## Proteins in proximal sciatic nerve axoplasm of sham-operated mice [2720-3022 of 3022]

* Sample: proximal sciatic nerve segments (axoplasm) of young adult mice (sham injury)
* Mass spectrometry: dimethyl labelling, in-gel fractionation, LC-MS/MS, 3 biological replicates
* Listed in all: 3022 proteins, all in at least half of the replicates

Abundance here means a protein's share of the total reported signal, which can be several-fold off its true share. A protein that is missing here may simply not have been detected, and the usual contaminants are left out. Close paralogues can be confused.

ENSMUSP00000119221: 3.3 ppm, seen in 2 of 3; GTP:AMP phosphotransferase AK3, mitochondrial (Ak3): 3.3 ppm, seen in 2 of 3; CUE domain-containing protein 2 (Cuedc2): 3.3 ppm; ENSMUSP00000097968: 3.3 ppm; Protein zer-1 homolog (Zer1): 3.3 ppm, seen in 2 of 3; Upstream stimulatory factor 2 (Usf2): 3.3 ppm, seen in 2 of 3; Ubiquitin-like protein 7 (Ubl7): 3.2 ppm; Heparin cofactor 2 (Serpind1): 3.2 ppm, seen in 2 of 3; Plexin-B2 (Plxnb2): 3.2 ppm, seen in 2 of 3; RNA-binding protein 3 (Rbm3): 3.2 ppm; Putative peptidyl-tRNA hydrolase PTRHD1 (Ptrhd1): 3.2 ppm; Polypyrimidine tract-binding protein 2 (Ptbp2): 3.2 ppm, seen in 2 of 3; ENSMUSP00000112688: 3.2 ppm; Rho guanine nucleotide exchange factor 6 (Arhgef6): 3.2 ppm, seen in 2 of 3; ATP-dependent RNA helicase DHX29 (Dhx29): 3.2 ppm, seen in 2 of 3; ENSMUSP00000097265: 3.1 ppm, seen in 2 of 3; Mitotic spindle assembly checkpoint protein MAD2A (Mad2l1): 3.1 ppm, seen in 2 of 3; E3 ubiquitin-protein ligase UBR3 (Ubr3): 3.1 ppm; Protein unc-119 homolog B (Unc119b): 3.1 ppm; ENSMUSP00000100179: 3.1 ppm; Importin-11 (Ipo11): 3.1 ppm; Gamma-tubulin complex component 4 (Tubgcp4): 3.1 ppm, seen in 2 of 3; Vesicular integral-membrane protein VIP36 (Lman2): 3.1 ppm, seen in 2 of 3; Disintegrin and metalloproteinase domain-containing protein 11 (Adam11): 3.1 ppm; Histone PARylation factor 1 (Hpf1): 3 ppm; ENSMUSP00000132506: 3 ppm, seen in 2 of 3; Phospholipid scramblase 4 (Plscr4): 3 ppm, seen in 2 of 3; Rho GTPase-activating protein 31 (Arhgap31): 3 ppm; ENSMUSP00000022518: 3 ppm; Fibulin-1 (Fbln1): 3 ppm, seen in 2 of 3.
Catenin delta-1 (Ctnnd1): 3 ppm; ENSMUSP00000075950: 3 ppm, seen in 2 of 3; CKLF-like MARVEL transmembrane domain-containing protein 6 (Cmtm6): 3 ppm; Core-binding factor subunit beta (Cbfb): 3 ppm, seen in 2 of 3; Tyrosine-protein phosphatase non-receptor type 12 (Ptpn12): 3 ppm; Coiled-coil domain-containing protein 93 (Ccdc93): 3 ppm, seen in 2 of 3; AMP deaminase 3 (Ampd3): 2.9 ppm, seen in 2 of 3; mRNA cap guanine-N(7) methyltransferase (Rnmt): 2.9 ppm; Phosducin-like protein (Pdcl): 2.9 ppm, seen in 2 of 3; Telomerase RNA component interacting RNase (Trir): 2.9 ppm; RNA-binding protein 39 (Rbm39): 2.9 ppm, seen in 2 of 3; SH3 domain-binding protein 5-like (Sh3bp5l): 2.9 ppm, seen in 2 of 3; Protein Dr1 (Dr1): 2.9 ppm, seen in 2 of 3; Protein kinase C delta type (Prkcd): 2.9 ppm; ENSMUSP00000034702: 2.9 ppm, seen in 2 of 3; Protein XRP2 (Rp2): 2.9 ppm, seen in 2 of 3; Dolichyl-diphosphooligosaccharide--protein glycosyltransferase subunit 1 (Rpn1): 2.9 ppm, seen in 2 of 3; Nuclear autoantigenic sperm protein (Nasp): 2.9 ppm; Carboxypeptidase E (Cpe): 2.9 ppm, seen in 2 of 3; ENSMUSP00000019999: 2.9 ppm, seen in 2 of 3; Mapk-regulated corepressor-interacting protein 1 (Mcrip1): 2.9 ppm, seen in 2 of 3; Selenocysteine-specific elongation factor (Eefsec): 2.8 ppm, seen in 2 of 3; F-box only protein 4 (Fbxo4): 2.8 ppm; Protein FAM171A2 (Fam171a2): 2.8 ppm; TBC1 domain family member 5 (Tbc1d5): 2.8 ppm, seen in 2 of 3; Leukemia inhibitory factor receptor (Lifr): 2.8 ppm; Heat shock protein beta-6 (Hspb6): 2.8 ppm, seen in 2 of 3; Serine/arginine-rich splicing factor 9 (Srsf9): 2.8 ppm; Immunoglobulin J chain (Jchain): 2.8 ppm; ENSMUSP00000021018: 2.8 ppm.
Complement component C1q receptor (Cd93): 2.8 ppm; Glucosamine 6-phosphate N-acetyltransferase (Gnpnat1): 2.8 ppm, seen in 2 of 3; Endoplasmic reticulum-Golgi intermediate compartment protein 1 (Ergic1): 2.8 ppm; Cilia- and flagella-associated protein 410 (Cfap410): 2.8 ppm, seen in 2 of 3; MARCKS-related protein (Marcksl1): 2.8 ppm; ENSMUSP00000139298: 2.8 ppm, seen in 2 of 3; Caspase-8 (Casp8): 2.8 ppm, seen in 2 of 3; GDNF family receptor alpha-2 (Gfra2): 2.7 ppm; H-2 class II histocompatibility antigen, A-B alpha chain (H2-Aa): 2.7 ppm, seen in 2 of 3; F-box only protein 42 (Fbxo42): 2.7 ppm, seen in 2 of 3; AP-3 complex subunit sigma-2 (Ap3s2): 2.7 ppm, seen in 2 of 3; Protein unc-45 homolog A (Unc45a): 2.7 ppm, seen in 2 of 3; LanC-like protein 3 (Lancl3): 2.7 ppm, seen in 2 of 3; Death domain-containing protein CRADD (Cradd): 2.7 ppm, seen in 2 of 3; Trafficking protein particle complex subunit 6B (Trappc6b): 2.7 ppm; Cytoplasmic tRNA 2-thiolation protein 2 (Ctu2): 2.7 ppm, seen in 2 of 3; Microtubule-associated protein 1 light chain 3 alpha (Map1lc3a): 2.6 ppm, seen in 2 of 3; Phytanoyl-CoA dioxygenase domain-containing protein 1 (Phyhd1): 2.6 ppm; ENSMUSP00000045603: 2.6 ppm, seen in 2 of 3; ENSMUSP00000055969: 2.6 ppm, seen in 2 of 3; Tubulin-specific chaperone cofactor E-like protein (Tbcel): 2.6 ppm, seen in 2 of 3; Plexin-B1 (Plxnb1): 2.6 ppm, seen in 2 of 3; Platelet-derived growth factor receptor beta (Pdgfrb): 2.6 ppm, seen in 2 of 3; ENSMUSP00000045141: 2.6 ppm, seen in 2 of 3; Soluble lamin-associated protein of 75 kDa (Fam169a): 2.6 ppm, seen in 2 of 3; ENSMUSP00000043660: 2.6 ppm, seen in 2 of 3; Glutathione S-transferase Mu 4 (Gstm4): 2.6 ppm; Myeloid-derived growth factor (Mydgf): 2.6 ppm; Cdc42 effector protein 5 (Cdc42ep5): 2.6 ppm, seen in 2 of 3; ENSMUSP00000001079: 2.6 ppm, seen in 2 of 3.
Interferon-induced 35 kDa protein homolog (Ifi35): 2.6 ppm; Calsyntenin-1 (Clstn1): 2.6 ppm, seen in 2 of 3; E3 ubiquitin-protein ligase HECW1 (Hecw1): 2.5 ppm; Disks large homolog 4 (Dlg4): 2.5 ppm, seen in 2 of 3; TSC22 domain family protein 3 (Tsc22d3): 2.5 ppm, seen in 2 of 3; Zinc finger matrin-type protein 2 (Zmat2): 2.5 ppm, seen in 2 of 3; E3 ubiquitin-protein ligase RING2 (Rnf2/Ring1): 2.5 ppm, seen in 2 of 3; Unconventional myosin-Ie (Myo1e): 2.5 ppm, seen in 2 of 3; Ribosomal protein S6 kinase alpha-1 (Rps6ka1): 2.5 ppm, seen in 2 of 3; ADP-ribose glycohydrolase OARD1 (Oard1): 2.5 ppm, seen in 2 of 3; Integrin-linked kinase-associated serine/threonine phosphatase 2C (Ilkap): 2.5 ppm, seen in 2 of 3; Aldehyde dehydrogenase family 3 member B1 (Aldh3b1/Aldh3b3/Aldh3b2): 2.5 ppm, seen in 2 of 3; Septin-4 (Septin4): 2.5 ppm, seen in 2 of 3; Olfactory marker protein (Omp): 2.5 ppm; Hypoxia up-regulated protein 1 (Hyou1): 2.5 ppm, seen in 2 of 3; Neogenin (Neo1): 2.5 ppm, seen in 2 of 3; ENSMUSP00000141162: 2.5 ppm, seen in 2 of 3; ENSMUSP00000024260: 2.5 ppm, seen in 2 of 3; PRA1 family protein 2 (Praf2): 2.4 ppm, seen in 2 of 3; Ubiquitin/ISG15-conjugating enzyme E2 L6 (Ube2l6): 2.4 ppm, seen in 2 of 3; Fructosamine-3-kinase (Fn3k): 2.4 ppm, seen in 2 of 3; Thyroid hormone receptor-associated protein 3 (Thrap3): 2.4 ppm, seen in 2 of 3; Splicing factor 3A subunit 3 (Sf3a3): 2.4 ppm, seen in 2 of 3; Protein transport protein Sec23B (Sec23b): 2.4 ppm, seen in 2 of 3; NADH-cytochrome b5 reductase 2 (Cyb5r2): 2.4 ppm; Nuclear cap-binding protein subunit 2 (Ncbp2): 2.4 ppm, seen in 2 of 3; Prolyl 3-hydroxylase OGFOD1 (Ogfod1): 2.4 ppm, seen in 2 of 3; Intermembrane lipid transfer protein VPS13A (Vps13a): 2.4 ppm, seen in 2 of 3; Mitogen-activated protein kinase kinase kinase 20 (Map3k20): 2.3 ppm, seen in 2 of 3; Actin-histidine N-methyltransferase (Setd3): 2.3 ppm, seen in 2 of 3.
Serine/threonine-protein phosphatase 2A 56 kDa regulatory subunit gamma isoform (Ppp2r5c): 2.3 ppm, seen in 2 of 3; Sedoheptulokinase (Shpk): 2.3 ppm, seen in 2 of 3; Protein-L-isoaspartate O-methyltransferase domain-containing protein 1 (Pcmtd1): 2.3 ppm, seen in 2 of 3; G-protein-signaling modulator 2 (Gpsm2): 2.3 ppm, seen in 2 of 3; Hepatoma-derived growth factor-related protein 2 (Hdgfl2): 2.3 ppm; ENSMUSP00000055304: 2.3 ppm, seen in 2 of 3; Sulfhydryl oxidase 1 (Qsox1): 2.3 ppm, seen in 2 of 3; ENSMUSP00000086167: 2.2 ppm, seen in 2 of 3; Oxysterol-binding protein-related protein 2 (Osbpl2): 2.2 ppm, seen in 2 of 3; MOB kinase activator 3B (Mob3b): 2.2 ppm, seen in 2 of 3; Disintegrin and metalloproteinase domain-containing protein 22 (Adam22): 2.2 ppm; ENSMUSP00000132488: 2.2 ppm; Ankyrin repeat and SOCS box protein 6 (Asb6): 2.2 ppm, seen in 2 of 3; Programmed cell death protein 4 (Pdcd4): 2.2 ppm, seen in 2 of 3; Phosphatidylinositol 3-kinase regulatory subunit alpha (Pik3r1): 2.2 ppm, seen in 2 of 3; ENSMUSP00000141554: 2.2 ppm, seen in 2 of 3; UDP-glucose:glycoprotein glucosyltransferase 1 (Uggt1): 2.2 ppm, seen in 2 of 3; ProSAAS (Pcsk1n): 2.2 ppm; Complement component C8 beta chain (C8b): 2.2 ppm; ENSMUSP00000025358: 2.2 ppm, seen in 2 of 3; Rho GTPase-activating protein 24 (Arhgap24): 2.1 ppm; Dedicator of cytokinesis protein 11 (Dock11): 2.1 ppm, seen in 2 of 3; Cholesin (Chlsn): 2.1 ppm; Proteasome activator complex subunit 3 (Psme3): 2.1 ppm; ENSMUSP00000116481: 2.1 ppm, seen in 2 of 3; 3-hydroxyisobutyrate dehydrogenase, mitochondrial (Hibadh): 2.1 ppm, seen in 2 of 3; C-C motif chemokine 6 (Ccl6): 2.1 ppm; Cytosolic endo-beta-N-acetylglucosaminidase (Engase): 2.1 ppm, seen in 2 of 3; Charged multivesicular body protein 6 (Chmp6): 2.1 ppm; Ragulator complex protein LAMTOR2 (Lamtor2): 2.1 ppm, seen in 2 of 3.
ENSMUSP00000087372: 2.1 ppm; ENSMUSP00000141800: 2 ppm, seen in 2 of 3; Transcriptional repressor protein YY1 (Yy1): 2 ppm, seen in 2 of 3; Protein scribble homolog (Scrib): 2 ppm, seen in 2 of 3; Lipoamide acyltransferase component of branched-chain alpha-keto acid dehydrogenase complex, mitochondrial (Dbt): 2 ppm, seen in 2 of 3; Trifunctional enzyme subunit beta, mitochondrial (Hadhb): 2 ppm, seen in 2 of 3; Spliceosome-associated protein CWC15 homolog (Cwc15): 2 ppm; Very long-chain specific acyl-CoA dehydrogenase, mitochondrial (Acadvl): 2 ppm, seen in 2 of 3; ENSMUSP00000129505: 2 ppm, seen in 2 of 3; Serine-rich coiled-coil domain-containing protein 2 (Ccser2): 2 ppm; Glucocorticoid receptor (Nr3c1): 1.9 ppm, seen in 2 of 3; ENSMUSP00000095944: 1.9 ppm, seen in 2 of 3; Cleavage and polyadenylation specificity factor subunit 3 (Cpsf3): 1.9 ppm, seen in 2 of 3; ENSMUSP00000101981: 1.9 ppm, seen in 2 of 3; Cap-specific mRNA (nucleoside-2'-O-)-methyltransferase 1 (Cmtr1): 1.9 ppm, seen in 2 of 3; eEF1A lysine and N-terminal methyltransferase (Mettl13): 1.9 ppm, seen in 2 of 3; Pantothenate kinase 2, mitochondrial (Pank2): 1.9 ppm, seen in 2 of 3; Disintegrin and metalloproteinase domain-containing protein 17 (Adam17): 1.9 ppm, seen in 2 of 3; Casein kinase I isoform delta (Csnk1d/Csnk1e): 1.9 ppm, seen in 2 of 3; Caspase-7 (Casp7): 1.9 ppm; Zinc-alpha-2-glycoprotein (Azgp1): 1.8 ppm; Fasciculation and elongation protein zeta-1 (Fez1): 1.8 ppm, seen in 2 of 3; Cyclin-dependent kinase 4 (Cdk4): 1.8 ppm, seen in 2 of 3; Coiled-coil domain-containing protein 32 (Ccdc32): 1.8 ppm, seen in 2 of 3; Syntaxin-binding protein 5 (Stxbp5): 1.8 ppm, seen in 2 of 3; ENSMUSP00000065271: 1.8 ppm, seen in 2 of 3; WASH complex subunit 5 (Washc5): 1.8 ppm, seen in 2 of 3; Protein cereblon (Crbn): 1.8 ppm, seen in 2 of 3; OTU domain-containing protein 4 (Otud4): 1.7 ppm, seen in 2 of 3; Autotaxin (Enpp2): 1.7 ppm.
Diphthine methyl ester synthase (Dph5): 1.7 ppm, seen in 2 of 3; Carboxypeptidase N subunit 2 (Cpn2): 1.7 ppm, seen in 2 of 3; Thrombomodulin (Thbd): 1.7 ppm; Tetratricopeptide repeat protein 9C (Ttc9c): 1.7 ppm, seen in 2 of 3; Transferrin receptor protein 1 (Tfrc): 1.7 ppm, seen in 2 of 3; RUN and FYVE domain-containing protein 1 (Rufy1): 1.7 ppm; Putative monooxygenase p33MONOX (P33monox): 1.7 ppm, seen in 2 of 3; Polyglutamine-binding protein 1 (Pqbp1): 1.7 ppm, seen in 2 of 3; Apoptotic chromatin condensation inducer in the nucleus (Acin1): 1.7 ppm; PDZ domain-containing protein 11 (Pdzd11): 1.7 ppm; ENSMUSP00000114028: 1.7 ppm, seen in 2 of 3; Ephrin type-B receptor 3 (Ephb3): 1.7 ppm, seen in 2 of 3; WD repeat-containing protein 5 (Wdr5): 1.7 ppm, seen in 2 of 3; Succinate dehydrogenase [ubiquinone] iron-sulfur subunit, mitochondrial (Sdhb): 1.7 ppm, seen in 2 of 3; Phosphomevalonate kinase (Pmvk): 1.6 ppm, seen in 2 of 3; Protein phosphatase 1 regulatory subunit 1B (Ppp1r1b): 1.6 ppm, seen in 2 of 3; Cell surface hyaluronidase (Cemip2): 1.6 ppm, seen in 2 of 3; Laminin subunit alpha-1 (Lama1): 1.6 ppm, seen in 2 of 3; ENSMUSP00000111498: 1.6 ppm; 3-mercaptopyruvate sulfurtransferase (Mpst): 1.6 ppm, seen in 2 of 3; Mitotic spindle assembly checkpoint protein MAD1 (Mad1l1): 1.6 ppm; Selenoprotein P (Selenop): 1.6 ppm, seen in 2 of 3; ENSMUSP00000025847: 1.6 ppm, seen in 2 of 3; Disco-interacting protein 2 homolog A (Dip2a): 1.5 ppm, seen in 2 of 3; mRNA turnover protein 4 homolog (Mrto4): 1.5 ppm, seen in 2 of 3; PIH1 domain-containing protein 1 (Pih1d1): 1.5 ppm, seen in 2 of 3; Alpha-mannosidase 2C1 (Man2c1): 1.5 ppm, seen in 2 of 3; Protein zyg-11 homolog B (Zyg11b): 1.5 ppm, seen in 2 of 3; Protein pelota homolog (Pelo): 1.5 ppm; Phosphatidylinositol-3,5-bisphosphate 3-phosphatase MTMR2 (Mtmr2): 1.5 ppm.
NF-kappa-B inhibitor-interacting Ras-like protein 2 (Nkiras2): 1.4 ppm, seen in 2 of 3; DnaJ homolog subfamily C member 24 (Dnajc24): 1.4 ppm, seen in 2 of 3; Metallothionein-2 (Mt2): 1.4 ppm; ENSMUSP00000024946: 1.4 ppm, seen in 2 of 3; Autophagy-related protein 2 homolog B (Atg2b): 1.4 ppm, seen in 2 of 3; Arfaptin-2 (Arfip2): 1.4 ppm, seen in 2 of 3; RNA polymerase II subunit A C-terminal domain phosphatase SSU72 (Ssu72): 1.4 ppm; ENSMUSP00000069914: 1.4 ppm, seen in 2 of 3; Heterogeneous nuclear ribonucleoprotein D0 (Hnrnpd): 1.4 ppm, seen in 2 of 3; Quinone oxidoreductase-like protein 2 (Cryzl2): 1.4 ppm; MICAL-like protein 1 (Micall1): 1.4 ppm, seen in 2 of 3; Splicing factor 3B subunit 5 (Sf3b5): 1.4 ppm; Putative RNA-binding protein Luc7-like 2 (Luc7l2/Luc7l): 1.3 ppm, seen in 2 of 3; N-acetylgalactosamine kinase (Galk2): 1.3 ppm, seen in 2 of 3; Succinate--CoA ligase [ADP/GDP-forming] subunit alpha, mitochondrial (Suclg1): 1.3 ppm, seen in 2 of 3; TSC22 domain family protein 2 (Tsc22d2): 1.3 ppm; Endonuclease/exonuclease/phosphatase family domain-containing protein 1 (Eepd1): 1.3 ppm, seen in 2 of 3; Protein phosphatase 1 regulatory subunit 12C (Ppp1r12c): 1.3 ppm, seen in 2 of 3; Phosphatidylinositol 4-kinase beta (Pi4kb): 1.3 ppm, seen in 2 of 3; Low molecular weight phosphotyrosine protein phosphatase (Acp1): 1.3 ppm, seen in 2 of 3; Vacuolar protein sorting-associated protein 41 homolog (Vps41): 1.3 ppm, seen in 2 of 3; Sodium/potassium-transporting ATPase subunit alpha-3 (Atp1a3): 1.3 ppm, seen in 2 of 3; Dihydrolipoyllysine-residue acetyltransferase component of pyruvate dehydrogenase complex, mitochondrial (Dlat): 1.3 ppm, seen in 2 of 3; Adenylate kinase isoenzyme 5 (Ak5): 1.3 ppm; ENSMUSP00000027153: 1.3 ppm, seen in 2 of 3; Coagulation factor X (F10): 1.3 ppm; Cyclin-dependent kinase 14 (Cdk14): 1.3 ppm, seen in 2 of 3; DDB1- and CUL4-associated factor 7 (Dcaf7): 1.2 ppm, seen in 2 of 3; DnaJ homolog subfamily C member 17 (Dnajc17): 1.2 ppm, seen in 2 of 3; E3 ubiquitin-protein ligase listerin (Ltn1): 1.2 ppm, seen in 2 of 3.
Arf-GAP with Rho-GAP domain, ANK repeat and PH domain-containing protein 1 (Arap1): 1.2 ppm, seen in 2 of 3; Zinc finger protein 428 (Znf428): 1.2 ppm, seen in 2 of 3; Ataxin-3 (Atxn3): 1.2 ppm, seen in 2 of 3; ENSMUSP00000108191: 1.2 ppm, seen in 2 of 3; Cleavage and polyadenylation specificity factor subunit 2 (Cpsf2): 1.1 ppm, seen in 2 of 3; Syncoilin (Sync): 1.1 ppm, seen in 2 of 3; Striatin-interacting protein 1 (Strip1/Strip2): 1.1 ppm, seen in 2 of 3; Alpha-globin transcription factor CP2 (Tfcp2): 1.1 ppm, seen in 2 of 3; CDK5 regulatory subunit-associated protein 3 (Cdk5rap3): 1.1 ppm; DNA-directed RNA polymerase II subunit RPB7 (Polr2g): 1.1 ppm, seen in 2 of 3; Transforming acidic coiled-coil-containing protein 1 (Tacc1): 1.1 ppm, seen in 2 of 3; Ataxin-2-like protein (Atxn2l): 1.1 ppm; Netrin-4 (Ntn4): 1.1 ppm, seen in 2 of 3; Ubiquitin-conjugating enzyme E2 R1 (Cdc34): 1.1 ppm, seen in 2 of 3; ENSMUSP00000107782: 1 ppm, seen in 2 of 3; Soluble scavenger receptor cysteine-rich domain-containing protein SSC5D (Ssc5d): 1 ppm, seen in 2 of 3; H-2 class II histocompatibility antigen, A beta chain (H2-Ab1): 1 ppm, seen in 2 of 3; Metallothionein-1 (Mt1): 0.99 ppm; Low-density lipoprotein receptor (Ldlr): 0.99 ppm, seen in 2 of 3; ENSMUSP00000040486: 0.99 ppm, seen in 2 of 3; Ubiquitin thioesterase otulin (Otulin): 0.98 ppm, seen in 2 of 3; Guanylate-binding protein 3 (Gbp3): 0.97 ppm, seen in 2 of 3; Ubiquitin-conjugating enzyme E2 variant 3 (Uevld): 0.95 ppm, seen in 2 of 3; Muscleblind-like protein 1 (Mbnl1): 0.94 ppm, seen in 2 of 3; CCR4-NOT transcription complex subunit 11 (Cnot11): 0.94 ppm, seen in 2 of 3; Cullin-9 (Cul9): 0.93 ppm, seen in 2 of 3; Cell cycle exit and neuronal differentiation protein 1 (Cend1): 0.89 ppm; NAD-dependent protein deacylase sirtuin-5, mitochondrial (Sirt5): 0.86 ppm; ATP-binding cassette sub-family F member 2 (Abcf2): 0.83 ppm, seen in 2 of 3; ENSMUSP00000115974: 0.82 ppm, seen in 2 of 3.
Platelet-derived growth factor receptor alpha (Pdgfra): 0.79 ppm, seen in 2 of 3; Ras association domain-containing protein 5 (Rassf5): 0.76 ppm, seen in 2 of 3; Carnitine O-acetyltransferase (Crat): 0.76 ppm, seen in 2 of 3; UPF0235 protein C15orf40 homolog (Q9CRC3): 0.75 ppm, seen in 2 of 3; Guanine nucleotide-binding protein subunit beta-4 (Gnb4): 0.74 ppm, seen in 2 of 3; Ceruloplasmin (Cp): 0.72 ppm, seen in 2 of 3; Prohibitin 1 (Phb1): 0.71 ppm; KN motif and ankyrin repeat domain-containing protein 2 (Kank2): 0.67 ppm, seen in 2 of 3; Integral membrane protein 2B (Itm2b): 0.67 ppm, seen in 2 of 3; Limbic system-associated membrane protein (Lsamp): 0.66 ppm, seen in 2 of 3; ADP-ribose glycohydrolase MACROD2 (Macrod2): 0.65 ppm, seen in 2 of 3; Ras-related protein Rab-3C (Rab3c): 0.63 ppm, seen in 2 of 3; Alpha-ketoglutarate-dependent dioxygenase alkB homolog 3 (Alkbh3): 0.63 ppm; Metallothionein-3 (Mt3): 0.58 ppm; PRKC apoptosis WT1 regulator protein (Pawr): 0.54 ppm, seen in 2 of 3; Ras association domain-containing protein 4 (Rassf4): 0.53 ppm, seen in 2 of 3; Elongator complex protein 5 (Elp5): 0.53 ppm, seen in 2 of 3; Serine/threonine-protein kinase 16 (Stk16): 0.48 ppm, seen in 2 of 3; ENSMUSP00000046340: 0.41 ppm, seen in 2 of 3; Methyl-CpG-binding domain protein 3-like 1 (Mbd3l1): 0.41 ppm, seen in 2 of 3; Protein unc-119 homolog A (Unc119): 0.4 ppm, seen in 2 of 3; Biorientation of chromosomes in cell division protein 1-like 1 (Bod1l): 0.4 ppm; ENSMUSP00000026671: 0.39 ppm, seen in 2 of 3; YY1-associated factor 2 (Yaf2): 0.32 ppm, seen in 2 of 3; Replication termination factor 2 (Rtf2): 0.28 ppm, seen in 2 of 3; TRIO and F-actin-binding protein (Triobp): 0.28 ppm, seen in 2 of 3; Interferon regulatory factor 2-binding protein 2 (Irf2bp2/Irf2bpl): 0.24 ppm, seen in 2 of 3; Ankyrin repeat domain-containing protein 49 (Ankrd49): 0.23 ppm, seen in 2 of 3; Thymosin beta-10 (Tmsb10): 0.21 ppm; Coagulation factor XII (F12): 0.16 ppm.
Dynein axonemal assembly factor 5 (Dnaaf5): 0.14 ppm, seen in 2 of 3; Glutamine amidotransferase-like class 1 domain-containing protein 3, mitochondrial (Gatd3): 0.14 ppm, seen in 2 of 3; Protein KTI12 homolog (Kti12): 0.091 ppm, seen in 2 of 3.